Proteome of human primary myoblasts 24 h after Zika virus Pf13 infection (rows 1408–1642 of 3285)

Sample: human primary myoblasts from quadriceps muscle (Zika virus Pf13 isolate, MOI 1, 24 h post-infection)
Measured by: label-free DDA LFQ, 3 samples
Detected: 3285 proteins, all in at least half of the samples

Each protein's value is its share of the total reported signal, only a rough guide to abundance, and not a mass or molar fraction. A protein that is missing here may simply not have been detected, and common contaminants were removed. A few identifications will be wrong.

| Symbol | Protein id | Abundance (ppm) | Seen in |
| --- | --- | --- | --- |
| CDK6 | Q00534 | 43 | 3/3 |
| OSTF1 | Q92882 | 43 | 3/3 |
| SCRN2 | Q96FV2 | 43 | 3/3 |
| ARSA | P15289 | 43 | 3/3 |
| ARHGAP17 | Q68EM7 | 43 | 3/3 |
| ATP6V1C1 | P21283 | 43 | 3/3 |
| PCNA | P12004 | 43 | 3/3 |
| SCRIB | Q14160 | 43 | 3/3 |
| COPS7A | Q9UBW8 | 43 | 3/3 |
| MRPL12 | P52815 | 43 | 3/3 |
| TLN2 | Q9Y4G6 | 43 | 3/3 |
| KPNA1 | P52294 | 43 | 3/3 |
| HSD17B12 | Q53GQ0 | 43 | 3/3 |
| ANP32E | Q9BTT0 | 43 | 3/3 |
| NAA10 | P41227 | 43 | 3/3 |
| NSUN2 | Q08J23 | 43 | 3/3 |
| MT2A/MT1X/MT1G/… | P02795 | 43 | 3/3 |
| PARP1 | P09874 | 43 | 3/3 |
| ATP5F1D | P30049 | 43 | 3/3 |
| UNC45A | Q9H3U1 | 43 | 3/3 |
| PPP1R2/PPP1R2B | P41236 | 43 | 3/3 |
| PYM1 | Q9BRP8 | 43 | 3/3 |
| PTPN23 | Q9H3S7 | 42 | 3/3 |
| KPNA6 | O60684 | 42 | 3/3 |
| DTYMK | P23919 | 42 | 3/3 |
| GGH | Q92820 | 42 | 3/3 |
| CD2AP | Q9Y5K6 | 42 | 3/3 |
| FGF2 | P09038 | 42 | 3/3 |
| CIAPIN1 | Q6FI81 | 42 | 3/3 |
| GSDME | O60443 | 42 | 3/3 |
| GMPR2 | Q9P2T1 | 42 | 3/3 |
| DFFA | O00273 | 42 | 3/3 |
| JSRP1 | Q96MG2 | 42 | 3/3 |
| HPRT1 | P00492 | 42 | 3/3 |
| TIPRL | O75663 | 42 | 3/3 |
| USP7 | Q93009 | 42 | 3/3 |
| CBX3 | Q13185 | 42 | 3/3 |
| STX12 | Q86Y82 | 42 | 3/3 |
| ASCC3 | Q8N3C0 | 42 | 3/3 |
| ARF6 | P62330 | 41 | 3/3 |
| FABP5 | Q01469 | 41 | 3/3 |
| ECPAS | Q5VYK3 | 41 | 3/3 |
| NTM | Q9P121 | 41 | 3/3 |
| LAMP2 | P13473 | 41 | 3/3 |
| APEH | P13798 | 41 | 3/3 |
| ADSL | P30566 | 41 | 3/3 |
| BIN1 | O00499 | 41 | 3/3 |
| SNTB1 | Q13884 | 41 | 3/3 |
| AGL | P35573 | 41 | 3/3 |
| CUL5 | Q93034 | 41 | 3/3 |
| RAB32 | Q13637 | 41 | 3/3 |
| KANK2 | Q63ZY3 | 41 | 3/3 |
| SPTLC1 | O15269 | 41 | 3/3 |
| NPTN | Q9Y639 | 41 | 3/3 |
| DRG2 | P55039 | 41 | 3/3 |
| AP2S1 | P53680 | 41 | 3/3 |
| LSM12 | Q3MHD2 | 41 | 3/3 |
| PAPSS1 | O43252 | 41 | 3/3 |
| AK3 | Q9UIJ7 | 41 | 3/3 |
| CROCC | Q5TZA2 | 41 | 3/3 |
| EXOC1 | Q9NV70 | 41 | 3/3 |
| FKBP8 | Q14318 | 40 | 3/3 |
| MICALL1 | Q8N3F8 | 40 | 3/3 |
| ASS1 | P00966 | 40 | 3/3 |
| ATP5F1E/ATP5F1EP2 | P56381 | 40 | 3/3 |
| EWSR1 | Q01844 | 40 | 3/3 |
| ATXN2 | Q99700 | 40 | 3/3 |
| ACAT1 | P24752 | 40 | 3/3 |
| PDHA1 | P08559 | 40 | 3/3 |
| LRRFIP2 | Q9Y608 | 40 | 3/3 |
| KPNA3 | O00505 | 40 | 3/3 |
| PLBD2 | Q8NHP8 | 40 | 3/3 |
| JPT2 | Q9H910 | 40 | 3/3 |
| SNRPF | P62306 | 40 | 3/3 |
| ATP6V0A1 | Q93050 | 40 | 3/3 |
| FAM3C | Q92520 | 40 | 3/3 |
| UBE2D3 | P61077 | 40 | 3/3 |
| KLHL41 | O60662 | 40 | 3/3 |
| HBS1L | Q9Y450 | 40 | 3/3 |
| ATP1B3 | P54709 | 40 | 3/3 |
| CHORDC1 | Q9UHD1 | 40 | 3/3 |
| BTF3L4 | Q96K17 | 39 | 3/3 |
| SQSTM1 | Q13501 | 39 | 3/3 |
| TRIP10 | Q15642 | 39 | 3/3 |
| GATD3 | P0DPI2 | 39 | 3/3 |
| LMF2 | Q9BU23 | 39 | 3/3 |
| CPSF7 | Q8N684 | 39 | 3/3 |
| CBR3 | O75828 | 39 | 3/3 |
| GPX1 | P07203 | 39 | 3/3 |
| CRKL | P46109 | 39 | 3/3 |
| ACTA2/ACTG2 | P62736 | 39 | 3/3 |
| WNK1 | Q9H4A3 | 39 | 3/3 |
| NOC4L | Q9BVI4 | 39 | 2/3 |
| DRG1 | Q9Y295 | 39 | 3/3 |
| RPE | Q96AT9 | 39 | 3/3 |
| TRAP1 | Q12931 | 39 | 3/3 |
| NUP93 | Q8N1F7 | 39 | 3/3 |
| SGCD | Q92629 | 38 | 3/3 |
| PRKAA1 | Q13131 | 38 | 3/3 |
| GFUS | Q13630 | 38 | 3/3 |
| MESD | Q14696 | 38 | 3/3 |
| COL6A1 | P12109 | 38 | 3/3 |
| SUCLG1 | P53597 | 38 | 3/3 |
| H1-2 | P16403 | 38 | 3/3 |
| ARHGEF7 | Q14155 | 38 | 3/3 |
| MAP2K1 | Q02750 | 38 | 3/3 |
| DNAJC13 | O75165 | 38 | 3/3 |
| RAB5A | P20339 | 38 | 3/3 |
| BRK1 | Q8WUW1 | 38 | 3/3 |
| GLIPR2 | Q9H4G4 | 38 | 3/3 |
| AKR1C2 | P52895 | 38 | 3/3 |
| ADD1 | P35611 | 38 | 3/3 |
| SMAP | O00193 | 38 | 3/3 |
| UBXN6 | Q9BZV1 | 38 | 3/3 |
| HEBP1 | Q9NRV9 | 38 | 3/3 |
| MBNL1 | Q9NR56 | 38 | 3/3 |
| UBA3 | Q8TBC4 | 38 | 3/3 |
| PIK3C3 | Q8NEB9 | 38 | 2/3 |
| STAT3 | P40763 | 37 | 3/3 |
| CNPY3 | Q9BT09 | 37 | 3/3 |
| CUL3 | Q13618 | 37 | 3/3 |
| EPHX1 | P07099 | 37 | 3/3 |
| PDHB | P11177 | 37 | 3/3 |
| SIL1 | Q9H173 | 37 | 3/3 |
| MOB1A | Q9H8S9 | 37 | 3/3 |
| ACOT9 | Q9Y305 | 37 | 3/3 |
| FTH1 | P02794 | 37 | 3/3 |
| AFAP1 | Q8N556 | 37 | 3/3 |
| SEL1L | Q9UBV2 | 37 | 3/3 |
| ZPR1 | O75312 | 37 | 3/3 |
| MYO5A | Q9Y4I1 | 36 | 3/3 |
| CCDC22 | O60826 | 36 | 3/3 |
| SIPA1L1 | O43166 | 36 | 3/3 |
| PEF1 | Q9UBV8 | 36 | 3/3 |
| UBA2 | Q9UBT2 | 36 | 3/3 |
| GMPS | P49915 | 36 | 3/3 |
| SPECC1 | Q5M775 | 36 | 3/3 |
| WASHC4 | Q2M389 | 36 | 3/3 |
| ADPRS | Q9NX46 | 36 | 3/3 |
| TTC1 | Q99614 | 36 | 3/3 |
| AKAP9 | Q99996 | 36 | 3/3 |
| STX7 | O15400 | 36 | 3/3 |
| EIF2B1 | Q14232 | 36 | 3/3 |
| TBC1D2 | Q9BYX2 | 36 | 3/3 |
| ACAT2 | Q9BWD1 | 36 | 3/3 |
| TM9SF3 | Q9HD45 | 36 | 3/3 |
| SCAMP3 | O14828 | 36 | 3/3 |
| EIF3K | Q9UBQ5 | 36 | 3/3 |
| SCOC | Q9UIL1 | 35 | 3/3 |
| OCIAD1 | Q9NX40 | 35 | 3/3 |
| MXRA7 | P84157 | 35 | 3/3 |
| HADH | Q16836 | 35 | 3/3 |
| PITPNA | Q00169 | 35 | 3/3 |
| IGF2BP3 | O00425 | 35 | 3/3 |
| BID | P55957 | 35 | 3/3 |
| SF3A3 | Q12874 | 35 | 3/3 |
| ACIN1 | Q9UKV3 | 35 | 3/3 |
| SRSF9 | Q13242 | 35 | 3/3 |
| ANK3 | Q12955 | 35 | 3/3 |
| PPCS | Q9HAB8 | 35 | 3/3 |
| LIN7C | Q9NUP9 | 35 | 3/3 |
| PPIL1 | Q9Y3C6 | 35 | 3/3 |
| HDGFL2 | Q7Z4V5 | 34 | 3/3 |
| SNRPG/SNRPGP15 | P62308 | 34 | 2/3 |
| CLPTM1 | O96005 | 34 | 3/3 |
| ASAH1 | Q13510 | 34 | 3/3 |
| AAK1 | Q2M2I8 | 34 | 3/3 |
| XRN1 | Q8IZH2 | 34 | 3/3 |
| LYPLA1 | O75608 | 34 | 3/3 |
| DOCK7 | Q96N67 | 34 | 3/3 |
| ADRM1 | Q16186 | 34 | 3/3 |
| MEAK7 | Q6P9B6 | 34 | 3/3 |
| SEC24A | O95486 | 34 | 3/3 |
| ACP1 | P24666 | 34 | 3/3 |
| MAGT1 | Q9H0U3 | 34 | 3/3 |
| KPNA2 | P52292 | 34 | 3/3 |
| ACOT13 | Q9NPJ3 | 34 | 3/3 |
| VCAN | P13611 | 34 | 3/3 |
| CMBL | Q96DG6 | 34 | 3/3 |
| UQCRB | P14927 | 34 | 3/3 |
| COX6C | P09669 | 34 | 3/3 |
| NAE1 | Q13564 | 34 | 3/3 |
| TOM1L2 | Q6ZVM7 | 34 | 3/3 |
| UBE2K | P61086 | 33 | 3/3 |
| ZMPSTE24 | O75844 | 33 | 3/3 |
| TOP1 | P11387 | 33 | 3/3 |
| LANCL1 | O43813 | 33 | 3/3 |
| YIF1A | O95070 | 33 | 3/3 |
| TRIP11 | Q15643 | 33 | 3/3 |
| DIAPH1 | O60610 | 33 | 3/3 |
| DCTN4 | Q9UJW0 | 33 | 3/3 |
| TIMP1 | P01033 | 33 | 3/3 |
| STX4 | Q12846 | 33 | 3/3 |
| TRIM16 | O95361 | 33 | 3/3 |
| SYNPO | Q8N3V7 | 33 | 3/3 |
| PNN | Q9H307 | 33 | 3/3 |
| DDX46 | Q7L014 | 33 | 3/3 |
| EXOC8 | Q8IYI6 | 33 | 3/3 |
| FKBP15 | Q5T1M5 | 33 | 3/3 |
| SRRT | Q9BXP5 | 33 | 3/3 |
| C1orf198 | Q9H425 | 33 | 3/3 |
| THBS2 | P35442 | 33 | 3/3 |
| HMGN4 | O00479 | 33 | 3/3 |
| PRMT5 | O14744 | 33 | 3/3 |
| FHL1 | Q13642 | 33 | 3/3 |
| ENPP1 | P22413 | 33 | 3/3 |
| MAP4K4 | O95819 | 33 | 3/3 |
| SPCS1 | Q9Y6A9 | 33 | 3/3 |
| MAGOH/MAGOHB | P61326 | 33 | 3/3 |
| BAG6 | P46379 | 33 | 3/3 |
| CSNK2A2 | P19784 | 33 | 3/3 |
| CARM1 | Q86X55 | 33 | 3/3 |
| PLXNB2 | O15031 | 33 | 3/3 |
| TMPO | P42167 | 32 | 3/3 |
| CHMP1B | Q7LBR1 | 32 | 3/3 |
| NRDC | O43847 | 32 | 3/3 |
| EXOC4 | Q96A65 | 32 | 3/3 |
| PSPC1 | Q8WXF1 | 32 | 3/3 |
| GRN | P28799 | 32 | 3/3 |
| CELF2 | O95319 | 32 | 3/3 |
| NIT2 | Q9NQR4 | 32 | 3/3 |
| PSPH | P78330 | 32 | 3/3 |
| SNRPE | P62304 | 32 | 3/3 |
| SF3A2 | Q15428 | 32 | 3/3 |
| PELO | Q9BRX2 | 32 | 3/3 |
| EPS15L1 | Q9UBC2 | 32 | 3/3 |
| MT-CO2 | P00403 | 32 | 3/3 |
| SAE1 | Q9UBE0 | 32 | 3/3 |
| ACSL4 | O60488 | 32 | 3/3 |
| IST1 | P53990 | 32 | 3/3 |
| ARSB | P15848 | 32 | 3/3 |
| ISOC2 | Q96AB3 | 32 | 3/3 |
| SMU1 | Q2TAY7 | 32 | 3/3 |
| CUL4A | Q13619 | 32 | 3/3 |
| PPP2R5D | Q14738 | 32 | 3/3 |